RHTO_01176 (Antibiotic biosynthesis monooxygenase domain containing protein), Rhodotorula toruloides

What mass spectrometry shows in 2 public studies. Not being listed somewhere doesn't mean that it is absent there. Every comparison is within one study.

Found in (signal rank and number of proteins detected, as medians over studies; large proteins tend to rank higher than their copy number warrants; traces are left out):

- cultured cells — #1300 of 3000 (2 studies, 980 to 1700)

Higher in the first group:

- Rhodotorula toruloides CBS 14 cells grown in batch bioreactor cultures under nitrogen limitation | xylose vs glucose as sole carbon source | 4.3x (n=3)
- Rhodotorula toruloides cells grown on xylose in batch bioreactors | 120 h stationary phase vs 48 h exponential phase | 1.5x (n=3)
- Rhodotorula toruloides cells grown on xylose in batch bioreactors | 168 h late stationary phase vs 48 h exponential phase | 1.7x (n=3)

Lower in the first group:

- Rhodotorula toruloides cells grown on xylose in batch bioreactors | adapted strain with 20 mmol/L H2O2 (171 h) vs parental strain without H2O2 (168 h), both in late stationary phase | 1.6x (n=3)